== Mus musculus Soat1 (Sterol O-acyltransferase 1) ==

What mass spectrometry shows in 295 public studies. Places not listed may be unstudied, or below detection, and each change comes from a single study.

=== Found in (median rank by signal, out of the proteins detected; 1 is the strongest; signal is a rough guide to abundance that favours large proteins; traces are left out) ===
* IMG microglial cells  no. 320 of 7700 (2 studies, 220 to 410)
* macrophages  no. 410 of 5500 (2 studies, 260 to 560)
* granulosa cells  no. 380 of 3200 (1 study)
* liver-recruited macrophages  no. 480 of 4600 (1 study)
* bone marrow-derived dendritic cells  no. 380 of 2900 (2 studies, 320 to 440)
* bone marrow-derived dendritic cells (Mus musculus with Murine coronavirus)  no. 380 of 2600 (1 study)
* J774A.1 cells  no. 600 of 5900 (1 study)
* ovary  no. 680 of 6900 (2 studies, 330 to 1000)
* BV-2 cells  no. 670 of 6000 (5 studies, 250 to 1500)
* C2C12 cells  no. 840 of 7200 (1 study)
* Hoxb8-derived macrophages  no. 760 of 5100 (2 studies, 650 to 880)
* MIN6 cells  no. 970 of 8300 (1 study)
* intestinal crypt (Paneth cell-enriched)  no. 340 of 1000 (1 study)
* RAW264.7 cells  no. 870 of 5100 (4 studies, 540 to 940)
* spinal cord macrophages  no. 1200 of 8400 (1 study)
* immortalized bone marrow-derived macrophages  no. 900 of 5100 (3 studies, 610 to 2000)
* Y1 cells  no. 740 of 3400 (1 study)
* primary myoblasts  no. 990 of 5000 (2 studies, 820 to 1200)
* alveolar macrophages  no. 910 of 4000 (1 study)
* pericytes  no. 1100 of 5000 (1 study)
* intestinal organoids  no. 1200 of 5300 (2 studies, 840 to 1500)
* bone marrow-derived macrophages (Mus musculus with Mycobacterium avium)  no. 770 of 2100 (1 study)
* bone marrow-derived macrophages  no. 1000 of 3600 (13 studies, middle half 950 to 1500)
* BMA3.1A7 cells  no. 1300 of 5500 (1 study)
* cultured microglia  no. 1500 of 7000 (1 study)
* blood myeloid cells  no. 1400 of 6000 (1 study)
* tenocytes  no. 1400 of 6200 (1 study)
* lymph node fibroblastic reticular cells  no. 940 of 2800 (1 study)
* lung fibroblasts  no. 1500 of 7100 (1 study)
* bone marrow monocytes  no. 1200 of 4100 (1 study)
* immortalized macrophages  no. 1400 of 4900 (1 study)
* pancreatic cancer cells  no. 1700 of 7100 (1 study)
* gonadal white adipocytes  no. 1700 of 7600 (1 study)
* osteoclasts  no. 1200 of 3400 (1 study)
* B16-F10 cells  no. 1700 of 7400 (1 study)
* lung adenocarcinoma cells  no. 1500 of 5500 (1 study)
* preosteoclasts  no. 1500 of 5600 (1 study)
* Hoxb8-derived neutrophils  no. 1300 of 3900 (1 study)
* MutuDC cells  no. 1600 of 6400 (1 study)
* pulmonary artery smooth muscle cells  no. 1000 of 2200 (1 study)
* 3T3-L1 adipocytes  no. 1200 of 3000 (1 study)
* muscle stem cells  no. 1800 of 5900 (2 studies, 950 to 2600)
* KP-1 cells  no. 1400 of 3600 (1 study)
* retinal progenitor cells  no. 1600 of 4700 (1 study)
* peritoneal macrophages  no. 2000 of 6800 (1 study)
* monocytic MDSCs  no. 1100 of 1900 (1 study)
* large intestine  no. 2200 of 7300 (1 study)
* KPK cells  no. 1500 of 3700 (1 study)
* lineage-negative bone marrow cells  no. 1600 of 4000 (1 study)
* C2C12 myotubes  no. 1900 of 5400 (2 studies, 1700 to 2100)
* head  no. 2000 of 5800 (1 study)
* Pfa1 cells  no. 1700 of 4100 (1 study)
* colon epithelium (Mus musculus with Citrobacter rodentium)  no. 2100 of 6300 (1 study)
* embryonic fibroblasts  no. 2200 of 6400 (19 studies, middle half 1500 to 2900)
* embryo  no. 2100 of 5700 (1 study)
* thymus  no. 2400 of 7800 (3 studies, 1300 to 3900)
* neural stem cells  no. 1700 of 4000 (3 studies, 1700 to 4000)
* bone marrow  no. 2400 of 7600 (2 studies, 1500 to 3300)
* fibroblasts  no. 2200 of 6400 (2 studies, 1900 to 2500)
* GT1-7 cells  no. 1700 of 3700 (1 study)
* Paneth cells (Mus musculus with Salmonella enterica)  no. 1900 of 4600 (1 study)
* calvarial osteoblasts  no. 2000 of 4800 (1 study)
* testis  no. 2000 of 5200 (7 studies, 1200 to 4800)
* mini-oocytes  no. 2200 of 6000 (1 study)
* fetal liver HSPCs  no. 1800 of 3800 (1 study)
* cecal submucosal edema  no. 1300 of 2100 (1 study)
* lung tumor-derived cells  no. 1300 of 2000 (1 study)
* Th2 cells  no. 2500 of 7200 (1 study)
* mesangial cells  no. 1800 of 3500 (1 study)
* gastric epithelial cells  no. 2000 of 4400 (1 study)
* γδT17 cells  no. 2400 of 6100 (1 study)
* AML cells  no. 2300 of 5600 (1 study)
* cardiac endothelial cells  no. 1400 of 2100 (1 study)
* bone marrow neutrophils  no. 2000 of 4100 (2 studies, 1900 to 2100)
* NIH-3T3 cells  no. 2200 of 4900 (5 studies, 1900 to 3200)
* lung  no. 2500 of 6300 (15 studies, middle half 1600 to 3200)
* Paneth cells  no. 2100 of 4600 (1 study)
* Pfa1 embryonic fibroblasts  no. 1700 of 2800 (1 study)
* ML-1 cells  no. 2700 of 7000 (1 study)
* MEF cells  no. 2300 of 5100 (1 study)
* muscle satellite cells  no. 1700 of 2700 (1 study)
* gastruloids  no. 2300 of 5000 (1 study)
* RAW264.7 cells (Mus musculus with Streptococcus suis)  no. 1800 of 2800 (1 study)
* skin fibroblasts  no. 2400 of 5400 (1 study)
* spinal cord stem cell cultures  no. 2300 of 4900 (1 study)
* MPC3 cells  no. 1700 of 2500 (1 study)
* cancer-associated fibroblasts  no. 2500 of 5500 (1 study)
* CLU177 cells  no. 2200 of 4100 (1 study)
* brain endothelial cells  no. 2800 of 6400 (2 studies, 2500 to 3000)
* cortical GFP-negative cells  no. 2400 of 4700 (1 study)
* cardiac outflow tract  no. 2700 of 6200 (1 study)
* kidney glomerulus  no. 3300 of 8800 (1 study)
* N9 microglia  no. 2800 of 6300 (1 study)
* colon epithelial cells  no. 2400 of 4700 (5 studies, 1200 to 3200)
* visceral adipose tissue  no. 3400 of 8700 (1 study)
* mixed forebrain culture  no. 2100 of 3300 (1 study)
* CD8+ T cells  no. 3000 of 7000 (6 studies, 1600 to 4800)
* cortex  no. 3000 of 6700 (1 study)
* sublingual gland  no. 2300 of 3900 (1 study)
* B cells  no. 3100 of 6800 (2 studies, 2600 to 3500)
* lung neutrophils  no. 2400 of 4000 (2 studies, 2300 to 2500)
* submandibular gland  no. 2300 of 3900 (1 study)
* embryonic stem cells  no. 2900 of 5800 (6 studies, 1600 to 4500)
* marginal zone B cells  no. 2600 of 4900 (1 study)
* splenic marginal zone B cells  no. 2600 of 4900 (1 study)
* intestine  no. 3400 of 7800 (2 studies, 2700 to 4000)
* NCU10K cells  no. 2300 of 3600 (1 study)
* synovial fluid cells  no. 2200 of 3100 (1 study)
* cytotoxic T cells  no. 3100 of 6600 (5 studies, 2900 to 3300)
* spleen B cells  no. 3000 of 5900 (2 studies, 2900 to 3100)
* paw skin  no. 3200 of 6900 (2 studies, 3000 to 3400)
* dorsal root ganglion  no. 3400 of 7900 (3 studies, 2400 to 4800)
* oocytes  no. 2400 of 3700 (1 study)
* proximal colon  no. 3000 of 5900 (1 study)
* bEnd.3 cells  no. 2900 of 5600 (1 study)
* splenic red pulp macrophages  no. 3200 of 6400 (1 study)
* B16 cells  no. 3000 of 5600 (1 study)
* hippocampal neurons  no. 3400 of 7300 (2 studies, 2600 to 4300)
* distal colon  no. 3100 of 6000 (1 study)
* somites  no. 3500 of 7500 (1 study)
* blood progenitor cells  no. 3700 of 8300 (1 study)
* small intestine  no. 3400 of 6900 (1 study)
* astrocytes  no. 3400 of 6800 (2 studies, 2900 to 3900)
* microglia  no. 3200 of 6000 (7 studies, 240 to 4700)
* Hoxb8 progenitor cells  no. 2800 of 4800 (1 study)
* LLC cells  no. 3100 of 5500 (1 study)
* stomach  no. 3600 of 7700 (3 studies, 2200 to 4500)
* blastocyst  no. 2700 of 4200 (1 study)
* lung tumor  no. 2800 of 4400 (1 study)
* colon  no. 3700 of 7500 (5 studies, 2200 to 5200)
* T cells  no. 3500 of 6800 (2 studies, 3000 to 4100)
* anterior presomitic mesoderm  no. 3700 of 7500 (1 study)
* glomerulus  no. 3800 of 7400 (2 studies, 3500 to 4100)
* jejunum  no. 3900 of 7600 (2 studies, 2800 to 5000)
* CGR8 cells  no. 3500 of 6000 (1 study)
* pluripotent stem cells  no. 3800 of 7000 (1 study)
* spermatogonia  no. 3600 of 5900 (2 studies, 3100 to 4000)
* mast cells  no. 3800 of 6600 (1 study)
* Ba/F3 cells  no. 3300 of 4900 (1 study)
* forebrain  no. 4100 of 7600 (1 study)
* liver sinusoidal endothelial cells  no. 3800 of 6500 (1 study)
* spleen  no. 4400 of 8200 (6 studies, 1900 to 5700)
* embryonic cerebral cortex  no. 3600 of 5300 (1 study)
* leukemia stem cells  no. 3800 of 6100 (2 studies, 1900 to 5800)
* round spermatids  no. 4100 of 7000 (1 study)
* pancreatic epithelial cells  no. 3600 of 5400 (1 study)
* cortical neurons  no. 4200 of 6900 (1 study)
* intestinal epithelial cells  no. 4300 of 7300 (1 study)
* brain  no. 3800 of 5700 (2 studies, 2900 to 4700)
* AML12 cells  no. 3900 of 5800 (2 studies, 2800 to 5000)
* MH22a cells  no. 4100 of 6300 (1 study)
* ileum  no. 4000 of 6100 (1 study)
* posterior presomitic mesoderm  no. 4500 of 7400 (1 study)
* hippocampus  no. 4300 of 6800 (3 studies, 2600 to 5800)
* Th17 cells  no. 4100 of 6000 (1 study)
* cerebellum  no. 4100 of 6000 (1 study)
* gonadal adipose tissue  no. 4300 of 6400 (1 study)
* CD4+ T cells  no. 4500 of 7100 (3 studies, 4200 to 4600)
* activated B cells  no. 4700 of 7800 (2 studies, 4700 to 4800)
* podocytes  no. 4700 of 7400 (1 study)
* subcutaneous white adipose tissue  no. 4300 of 6100 (1 study)
* kidney  no. 5000 of 8200 (3 studies, 3400 to 7100)
* glomeruli  no. 5500 of 9700 (1 study)
* cerebral cortex  no. 4600 of 6700 (2 studies, 4400 to 4900)
* subcutaneous adipose tissue  no. 5300 of 8700 (1 study)
* lymph node T cells  no. 4800 of 7000 (1 study)
* brown adipose tissue  no. 5100 of 7900 (1 study)
* thalamus  no. 5700 of 8800 (1 study)

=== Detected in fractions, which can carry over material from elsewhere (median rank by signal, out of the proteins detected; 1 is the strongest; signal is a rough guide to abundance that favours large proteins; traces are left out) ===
* B16-F10 cells, protein aggregates  no. 89 of 1400 (1 study)
* C2C12 cells, nucleus  no. 270 of 5800 (1 study)
* bone marrow, membranes  no. 680 of 8500 (1 study)
* bone marrow-derived macrophages, phagosomes  no. 420 of 2100 (1 study)
* bone marrow-derived dendritic cells, phagosomes  no. 490 of 2300 (1 study)
* J774 macrophages, light membranes  no. 650 of 3100 (1 study)
* lung, integral membranes  no. 600 of 2200 (1 study)
* mesothelial cells, membranes  no. 1200 of 6000 (1 study)
* pluripotent stem cells, chromatin  no. 1300 of 5600 (1 study)
* C2C12 cells, cytoplasm  no. 1600 of 6900 (1 study)
* small intestinal epithelial cells, membranes  no. 1900 of 6400 (1 study)

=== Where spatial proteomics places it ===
* endoplasmic reticulum and golgi apparatus  E14TG2a cells

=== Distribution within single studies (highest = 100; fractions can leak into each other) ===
* mesangial cells 100, glomerular endothelial cells 18, podocytes 10
* thymus 100, lung 37, spleen 21
* BV-2 cells 100, cultured microglia 40, microglia 5
* lung 100, bone marrow 75, spleen 55, large intestine 55, down to brain 18
* paw skin 100, dorsal root ganglion 62, dorsal spinal cord 35
* fractions of neural stem cells: whole 100, nucleus 89, cytosol 16
* somites 100, anterior presomitic mesoderm 87, posterior presomitic mesoderm 50
* fractions of 4T1 cells: blebbisomes 100, motile vesicles 64, 2800 g pellet 38, large extracellular vesicles 12, down to small extracellular vesicles 5

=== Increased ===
* Compound 27 Elovl1 inhibitor (5 days) vs vehicle [cytoplasmic fraction of bone marrow cells from INR leukemic mice co-cultured with bone marrow endothelial cells]: 1.9× (n=3)
* Compound 27 Elovl1 inhibitor (7 days) vs vehicle [membrane fraction of bone marrow cells from INR leukemic mice co-cultured with bone marrow endothelial cells]: 1.9× (n=3)
* leukemia with heterozygous mutant IL7R vs control pro/pre-B cells [sorted CD45-intermediate B220-intermediate IgM-negative pro- and pre-B cell precursors from bone marrow of mice]: 1.9× (n=3)
* sorafenib vs DMSO [C2C12 mouse myotubes]: 2.4× (n=3)
* interferon gamma vs untreated [cultured Kras-driven mouse cancer cells (PMXS vector control line)]: 1.3× (n=3)
* CD3/CD28 activation for 48 h vs non-stimulated, empty vector [primary CD4+ T cells from mice transduced with an empty vector]: 1.7× (n=4)
* Ant2 knockout vs wild type [CD8 T cells from spleen of mice]: 1.9× (n=5)
* CD3/CD28 stimulation for 48 h vs not stimulated, Foxk1 knockout [CD8+ T cells from wild-type mice]: 1.5× (n=4)
* DSS colitis day 38 vs healthy [decellularized extracellular matrix of colon from mice]: 2.2× (n=5)
* DSS colitis day 80 vs healthy [decellularized extracellular matrix of colon from mice]: 1.8× (n=5)
* CYLD-deficient vs wild-type, day 3 of reprogramming [mouse embryonic fibroblasts and early iPSC colonies during reprogramming with Yamanaka factors]: 2.6× (n=3)
* CYLD-deficient vs wild-type, day 4 of reprogramming [mouse embryonic fibroblasts and early iPSC colonies during reprogramming with Yamanaka factors]: 1.7× (n=3)
* 48 h of epiblast-like cell induction vs untreated [mouse embryonic stem cells (E14TG2a) differentiated towards epiblast-like cells]: 67× (n=4)
* 72 h of epiblast-like cell induction vs untreated [mouse embryonic stem cells (E14TG2a) differentiated towards epiblast-like cells]: 100× (n=4)
* serum/LIF steady state vs 2iL ground state [mouse E14Tg2a embryonic stem cells]: 59× (n=3)
* epiblast-like stem cells (72 h) vs 2iL ground state [mouse E14Tg2a embryonic stem cells]: 3.6× (n=3)
* 2iL to serum/LIF for 3 days vs 2iL [mouse E14Tg2a embryonic stem cells]: 3.2× (n=3)
* 2iL to serum/LIF for 7 days vs 2iL [mouse E14Tg2a embryonic stem cells]: 31× (n=3)
* epiblast-like cells (48 h differentiation) vs naive embryonic stem cells, both wild type [epiblast-like cells differentiated for 48 h from mouse J1 embryonic stem cells vs naive mouse J1 embryonic stem cells cultured in 2i/LIF]: 5.6× (n=3)
* Elp3 knockout vs control, both with 50 nM rapamycin [mouse EPP2 pancreatic cancer cells with doxycycline-induced Cas9]: 1.6× (n=5)
* 72 h vs 0 h [mouse embryonic stem cell-derived gastruloids]: 1.8× (n=3)
* 96 h vs 0 h [mouse embryonic stem cell-derived gastruloids]: 3.2× (n=3)
* 120 h vs 0 h [mouse embryonic stem cell-derived gastruloids]: 2.9× (n=3)
* day 4 neutrophils vs day 0 progenitors, control cells [neutrophils differentiated from mouse Hoxb8 cells for 4 days vs mouse Hoxb8 cell-derived progenitors, before differentiation]: 3.8× (n=3)
* Mycobacterium tuberculosis infection (MOI 5, 24 h) vs uninfected [J774.2 mouse macrophage cells]: 1.5× (n=3)
* unilateral ureteral obstruction vs sham operation [kidney of adult mice]: 2.2× (n=5)
* Slc6a6 (TauT) knockout vs wild type [Lin-negative leukemia stem cells sorted from spleens of leukemic mice]: 3× (n=5)
* CDAHFD vs regular chow [liver of mice]: 2.7× (n=6)
* CCl4 vs olive oil control [liver of male C57BL/6 mice]: 3.5× (n=3)
* hepatocyte Tsc1 knockout with RagA GTP vs wild type [livers of adult female mice after 24 h fasting]: 1.7× (n=4)
* fast food-mimicking diet vs low-fat diet, both at 22 °C for 24 weeks [liver of adult male mice]: 2.6× (n=6)
* Nedd4-2 conditional knockout vs control, both on vehicle food [lungs of adult mice with doxycycline-inducible Nedd4-2 deletion in lung epithelial cells and littermate controls]: 2.3× (n=8)
* bleomycin vs saline, in Vcan heterozygous mice [lung tissue of mice]: 1.8× (n=3)
* osmotic stress (sucrose 450 mosm/L, 24 h) vs control medium, both mock transfected [mouse embryonic fibroblast (MEF) cells]: 2× (n=5)
* APP NL-G-F knock-in vs wild type, 6 months old [CD11b-positive microglia isolated from cerebrum of mice]: 3× (n=3)
* APP NL-G-F knock-in vs wild type, 12 months old [CD11b-positive microglia isolated from cerebrum of mice]: 5.7× (n=3)
* valinomycin vs vehicle [mouse NIH-3T3 fibroblasts]: quantified only in Valinomycin (n=3)
* postnatal day 5 vs day 2 [oocytes isolated from mouse ovaries]: 3× (n=6)
* cerulein-induced acute pancreatitis vs sham [pancreas of mice]: 1.9× (n=6)
* beta-cell Vps41 knockout vs floxed control [pancreatic islets of female mice]: 4× (n=3)
* Pkp2 conditional knockout vs control [right ventricle of mice]: 1.6× (n=5)
* spared nerve injury vs sham surgery, 14 days after [sciatic nerve of 4-week-old male mice]: 2.2× (n=6)
* early pachytene vs zygotene spermatocytes [sorted male germ cells from mouse testis]: 3.9× (n=3)
* 4 weeks vs 1 week of age [spleen of C57BL/6J mice]: 1.8× (n=10)
* hypoxia vs normoxia, wild type [murine T cells]: 1.5× (n=4)
* human aromatase overexpression (AROM+) vs wild type [testis of 11-month-old male mice]: 3.2× (n=3)
* Mov10l1 conditional knockout vs littermate control [testes of adult mice]: 1.8× (n=5)
* NHWD870 (4 mg/kg, 3 weeks) vs untreated [testis of six-week-old male C57 mice]: 1.5× (n=3)

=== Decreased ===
* PGN4.9 nanoadjuvant vs no nanoadjuvant, in IL-4-polarised macrophages [bone marrow-derived macrophages from C57BL/6 mice differentiated in culture with M-CSF]: 2.7× (n=3)
* day 3 vs day 0 of reprogramming, wild-type [mouse embryonic fibroblasts and early iPSC colonies during reprogramming with Yamanaka factors]: 5× (n=3)
* day 3 vs day 0 of reprogramming, CYLD-deficient [mouse embryonic fibroblasts and early iPSC colonies during reprogramming with Yamanaka factors]: 3.3× (n=3)
* CMTR1 conditional knockout (Emx1-Cre) vs wild type [hippocampus of 10-week-old male mice]: 1.3× (n=4)
* LPS (6 h) vs untreated [immortalized mouse macrophages (wild type)]: 1.8× (n=3)
* differentiated enterocyte-like state (Wnt inhibition with IWP-2) vs crypt-like state (Wnt stimulation with CHIR99021) [mini-gut organoids grown from mouse Lgr5+ intestinal stem cells in Matrigel]: 4.9× (n=3)
* differentiated (Wnt inhibition, IWP-2) vs crypt-like (Wnt stimulation, CHIR99021) [mini-gut organoids grown in Matrigel from mouse Lgr5+ intestinal stem cells]: 4.9× (n=3)
* 4 weeks vs 1 week of age [kidney of C57BL/6J mice]: 2.2× (n=10)
* NPLC0393 vs no NPLC0393, both with CCl4 [liver of male C57BL/6 mice]: 2.4× (n=3)
* 4 weeks vs 1 week of age [liver of C57BL/6J mice]: 3.6× (n=10)
* advanced NASH (fibrotic) vs normal [liver of mice]: 140× (n=8)
* lanifibranor (30 mg/kg, 21 days) vs vehicle [liver of female Lal-/- (lysosomal acid lipase-deficient) mice]: 2.1× (n=4)
* pirfenidone vs vehicle in Nedd4-2 conditional knockout mice [lungs of adult mice with doxycycline-inducible Nedd4-2 deletion in lung epithelial cells and littermate controls]: 1.8× (n=8)
* Ndufs4 knockout vs non-targeting control [allograft tumors of mouse melanoma cells grown in C57BL/6 mice]: 1.4× (n=4)
* postnatal day 15 vs day 10 [oocytes isolated from mouse ovaries]: 3.9× (n=6)
* 14-week-old vs 4-week-old females [paw skin (dermis and epidermis) of C57BL/6J mice]: 2.4× (n=4)
* ERK inhibitor (24 h) vs DMSO [primary myoblasts isolated from mouse gastrocnemius muscle and expanded in culture]: 2.1× (n=3)
* imiquimod with vehicle gel vs vehicle gel only [back skin of adult mice]: 1.5× (n=6)
* zygotene vs leptotene spermatocytes [sorted male germ cells from mouse testis]: 2× (n=3)

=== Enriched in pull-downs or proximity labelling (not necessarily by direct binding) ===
* anti-EZH2 pull-down vs IgG control [immunoprecipitates from the cytoplasmic fraction of mouse B16 melanoma cells]: quantified only in EZH2 IP (n=3)
* FZD4-BioID pull-down vs GFP-BioID pull-down [streptavidin pull-downs of V5-FZD4-BioID from mouse bEnd.3 brain endothelial cells vs streptavidin pull-downs of GFP-BioID from mouse bEnd.3 brain endothelial cells]: 2.8× (n=2)
* APEX2-CDK3 proximity labeling vs control AAV [biotin-phenol proximity-labeled streptavidin pull-downs from AAV-infected primary mouse cortical neurons]: 3.6× (n=3)
* anti-GR pull-down vs IgG pull-down, in wild-type cells [anti-GR ChIP pull-downs from mouse embryonic fibroblasts]: quantified only in wild-type GR (n=3)
* microcystin-LR beads vs empty beads, double knockout cells [microcystin-LR bead pull-downs from mouse embryonic fibroblasts]: 2.8× (n=3)
* TurboID pull-down vs general negative control [TurboID streptavidin pull-downs from mouse embryonic fibroblast cells]: 2.4× (n=5)
* HRP-coated E. coli phagosome labeling vs unlabeled E. coli control [phagosome lumen proximity-labeling pull-downs from immortalized mouse bone marrow-derived macrophages]: 5.9× (n=3)

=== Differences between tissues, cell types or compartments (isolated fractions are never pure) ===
* MoVes vs small EVs [extracellular vesicles from mouse 4T1 breast cancer cells]: 15× higher (n=3)
* MoVes vs large EVs [extracellular vesicles from mouse 4T1 breast cancer cells]: 3.9× higher (n=3)
* GFP-positive interneurons vs GFP-negative cells, both sham [Mus musculus]: 2× lower (n=6)
* BFP-positive vs reporter-negative cells [FACS-sorted cells from mouse embryonic stem cell-derived gastruloids]: 2.5× lower (n=3)
* villi vs crypts, both pair-fed [Mus musculus]: 2.8× lower (n=7)
* Lgr5-high cells vs Lgr5-low cells [Mus musculus]: 3.2× higher (n=12)
* lung vs liver, ZT7 [Mus musculus nuclear extract]: 7.9× higher (n=3)
* mesangial cells vs endothelial cells [Mus musculus]: 5.6× higher (n=5)
* nucleus vs cytosol [mouse neural stem cells]: 5.4× higher (n=4)
* pDC vs cDC1 [Mus musculus]: 3.1× lower (n=4)
* pDC vs cDC2 [Mus musculus]: 1.6× lower (n=4)
* thymus vs spleen [Mus musculus]: 3.5× higher (n=3)

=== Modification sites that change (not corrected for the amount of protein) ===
* S10 phosphorylation (Q61263): human ULK1 re-expression vs vector control, both starved in HBSS [ULK1/ULK2 double knockout mouse embryonic fibroblasts]: 13× higher (n=5)